## 20-Carboxy-arachidonic acid

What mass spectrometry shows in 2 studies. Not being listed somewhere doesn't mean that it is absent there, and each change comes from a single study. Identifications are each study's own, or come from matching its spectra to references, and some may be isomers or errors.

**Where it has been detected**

- blood plasma (Homo sapiens) [2 studies]
- liver (Homo sapiens) [1 study]

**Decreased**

- depression symptoms vs no depression symptoms, in postmenopausal women [plasma of postmenopausal women]: 1.5x (n=31)